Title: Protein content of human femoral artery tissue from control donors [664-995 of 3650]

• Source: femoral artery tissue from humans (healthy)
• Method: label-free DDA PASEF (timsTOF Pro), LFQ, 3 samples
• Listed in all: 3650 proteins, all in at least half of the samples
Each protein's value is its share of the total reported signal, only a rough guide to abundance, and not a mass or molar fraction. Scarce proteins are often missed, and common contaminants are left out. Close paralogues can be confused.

NID1: 0.019%; CFHR5: 0.019%; HBG1: 0.019%; RAB14: 0.019%; HSPA12A: 0.019%; RPS27: 0.019%; CAMK2D: 0.019%; TBCB: 0.019%; EZR: 0.019%; PRMT1: 0.019%; CD44: 0.019%; ATP5PD: 0.019%; PRKCSH: 0.019%; ATP5MG: 0.019%; FABP5: 0.019%; GNPDA1: 0.019%; IDH2: 0.018%; TIMP1: 0.018%; ABHD14B: 0.018%; SYNPO: 0.018%; ATIC: 0.018%; USP5: 0.018%; TBCA: 0.018%.
RPS5: 0.018%; TMPO: 0.018%; PDCD6IP: 0.018%; NISCH: 0.018%, seen in 2 of 3; ADAM17: 0.018%; G6PD: 0.018%; COL8A1: 0.018%; ACAT1: 0.018%; DMPK: 0.018%; CAPZA1: 0.018%; SPARCL1: 0.018%; VASP: 0.018%; MYH14: 0.018%; HSPA9: 0.018%; SERPINE1: 0.018%; ITGA7: 0.018%; EHD4: 0.018%; PRKACA: 0.018%; IGHV6-1: 0.018%; C6: 0.018%; RPL12: 0.017%; HSD17B12: 0.017%; EEF1G: 0.017%.
TMT1A: 0.017%; HLA-B: 0.017%; ARPC1A: 0.017%; SEC22B: 0.017%; FHL3: 0.017%; HEBP2: 0.017%; PPP1R12A: 0.017%; CYBRD1: 0.017%; PPP2CA: 0.017%; TMEM43: 0.017%; ATP2A2: 0.017%; PSMA7: 0.017%; SORBS3: 0.017%; ERLEC1: 0.017%; NCL: 0.017%; CAMK2G: 0.017%; CST3: 0.017%; ARL8A: 0.017%; CCT2: 0.017%; IMMT: 0.017%; HNRNPL: 0.017%; EFHD1: 0.017%; HLA-DRA: 0.017%.
PTPN6: 0.017%; HSD17B10: 0.016%; RPL10A: 0.016%; ACLY: 0.016%; SBDS: 0.016%; HLA-C: 0.016%; ATP1A2: 0.016%; RPL4: 0.016%; ANP32B: 0.016%; RPL5: 0.016%; PSMA6: 0.016%; AHCY: 0.016%; C1R: 0.016%; EIF4H: 0.016%; LPA: 0.016%; PHB2: 0.016%; VDAC1: 0.016%; ADIPOQ: 0.016%; LAP3: 0.016%; CALU: 0.016%; RPS18: 0.016%; RCN1: 0.016%; CFI: 0.016%.
TXNDC5: 0.016%; LCP1: 0.016%; HPR: 0.016%; RPN2: 0.016%; TMOD3: 0.016%; DLD: 0.016%; ATP5MF: 0.016%; RPL23: 0.016%; RAB5B: 0.016%; PSME1: 0.016%; SNTB2: 0.016%; ECHS1: 0.016%; VDAC3: 0.016%; CS: 0.016%; PGLYRP2: 0.016%; GSTM1: 0.015%, seen in 2 of 3; F10: 0.015%; SYPL1: 0.015%; ALDH1L1: 0.015%; EEF1B2: 0.015%; LTA4H: 0.015%; IGLV3-25: 0.015%; RPL6: 0.015%.
GLIPR2: 0.015%; CCT7: 0.015%; WARS1: 0.015%; PPM1F: 0.015%; OGT: 0.015%; LONP1: 0.015%; UQCRC2: 0.015%; EFR3A: 0.015%; ITGB3: 0.015%; PPP2R2A: 0.015%; CD163: 0.015%; GLRX: 0.015%; GPX4: 0.015%; RAB10: 0.015%; GPX1: 0.015%; ORM1: 0.015%; CAV2: 0.015%; TACC2: 0.015%, seen in 2 of 3; XRN2: 0.015%, seen in 2 of 3; ERH: 0.015%; COMT: 0.015%; DDX17: 0.015%; CLTB: 0.015%.
RPL18: 0.015%; TK2: 0.015%; CCT3: 0.015%; CACNA2D1: 0.015%; PID1: 0.015%; IGHV3-7: 0.015%; CYCS: 0.015%; RPL15: 0.015%; PLIN3: 0.015%; ALDH7A1: 0.015%; HLA-DRB1: 0.015%; RAB34: 0.015%; GPC6: 0.015%; PROS1: 0.015%; STAT3: 0.014%; COX5B: 0.014%; RPL27: 0.014%; LMAN2: 0.014%; DYNC1I2: 0.014%; MTAP: 0.014%; C1S: 0.014%; OLFML3: 0.014%; EPHX1: 0.014%.
PGRMC2: 0.014%; RHOG: 0.014%; TXNDC17: 0.014%; PRKAR2A: 0.014%; CD99: 0.014%; PPP1R12B: 0.014%; CAT: 0.014%; PPT1: 0.014%; GLOD4: 0.014%; PSMA5: 0.014%; PAFAH1B2: 0.014%; LANCL1: 0.014%; VWA1: 0.014%; GBE1: 0.014%; SDHA: 0.014%; RPL22: 0.014%; CCT4: 0.014%; EHD1: 0.014%; RPL14: 0.014%; COX4I1: 0.014%; SVIL: 0.014%; MACROH2A1: 0.014%; NARS1: 0.014%.
NT5E: 0.014%; CMA1: 0.014%; SYNCRIP: 0.014%; SERPIND1: 0.014%; AFM: 0.014%; ASAH1: 0.014%; APRT: 0.014%; ELOB: 0.014%; XRCC6: 0.014%; RAB21: 0.014%; RPL3: 0.014%; SGCD: 0.014%; PLD3: 0.014%; TWF2: 0.014%; CD36: 0.014%; ATOX1: 0.014%; MAOA: 0.014%; C11orf54: 0.014%; SERPINB1: 0.014%; ATP5F1C: 0.014%; CAND1: 0.014%; NPC2: 0.014%; C2: 0.014%.
RPS24: 0.014%; HNRNPH1: 0.014%; ATP1B3: 0.013%; CPB2: 0.013%; RPL8: 0.013%; RPS7: 0.013%; ERLIN2: 0.013%; RPL23A: 0.013%; FKBP9: 0.013%; ISYNA1: 0.013%; ITGAV: 0.013%; STX7: 0.013%; FBN2: 0.013%; SERPINA4: 0.013%; MAPK1: 0.013%; RPL7A: 0.013%; CC2D1A: 0.013%, seen in 2 of 3; KCTD12: 0.013%; PSMB1: 0.013%; SNX18: 0.013%; RPS19: 0.013%; ACO1: 0.013%; LTBP4: 0.013%.
RPS20: 0.013%; SND1: 0.013%; NDUFA4: 0.013%; TRIP6: 0.013%; CES1: 0.013%; AIP: 0.013%; SPARC: 0.013%; NAXE: 0.013%; FERMT3: 0.013%; TRAPPC8: 0.013%; SEC31A: 0.013%; CZIB: 0.013%; PHB1: 0.013%; NACA: 0.013%; AP2A1: 0.013%; ACP1: 0.013%; CPNE1: 0.013%; ATP2B4: 0.013%; PDCD6: 0.013%; PTBP1: 0.013%; H1-0: 0.013%; GNA11: 0.013%; RPS4X: 0.013%.
CKAP4: 0.012%; RPS8: 0.012%; SEC13: 0.012%; RPL11: 0.012%; PGD: 0.012%; CYB5R1: 0.012%; RPS25: 0.012%; ETFA: 0.012%; PAFAH1B1: 0.012%; FUS: 0.012%; CSPG4: 0.012%; SCRN1: 0.012%; HDGF: 0.012%; CD47: 0.012%, seen in 2 of 3; NSFL1C: 0.012%; NPEPPS: 0.012%; F12: 0.012%; EPB41L2: 0.012%; SNRPE: 0.012%; NNT: 0.012%; COX6A1: 0.012%; AHNAK2: 0.012%; NAP1L4: 0.012%.
HNRNPH3: 0.012%; CCT6A: 0.012%; PDHB: 0.012%; AP2A2: 0.012%; IPO5: 0.012%; PCBP2: 0.012%; FCN3: 0.012%; TMED10: 0.012%; VPS26A: 0.012%; PTGR1: 0.012%; PPFIBP1: 0.012%; S100A13: 0.012%; ENTPD1: 0.012%; CD14: 0.012%; TXNL1: 0.012%; HMGB1/HMGB1P1: 0.012%; DDX3X: 0.012%; LRP1: 0.012%; PSMB2: 0.012%; PLA2G2A: 0.012%, seen in 2 of 3; ACO2: 0.012%; VAPA: 0.012%; VPS35: 0.012%.
DMD: 0.012%; SAR1A: 0.012%; PCBD1: 0.012%; ZMPSTE24: 0.012%; FKBP2: 0.012%; HNRNPR: 0.012%; DCTN1: 0.012%; YBX1: 0.012%; GPD1L: 0.012%; HK1: 0.012%; RARS1: 0.012%; YAP1: 0.011%; ESYT1: 0.011%; HAPLN3: 0.011%; CNDP2: 0.011%; CAVIN2: 0.011%; TXNRD1: 0.011%; GOT2: 0.011%; CPPED1: 0.011%; SQSTM1: 0.011%, seen in 2 of 3; MYO1D: 0.011%; AP1S2: 0.011%; PAWR: 0.011%.
LAMP1: 0.011%; BCAP31: 0.011%; FH: 0.011%; ENDOD1: 0.011%; LMNB2: 0.011%; RANBP1: 0.011%; PSMB3: 0.011%; PITPNB: 0.011%; ELOC: 0.011%; TUFM: 0.011%.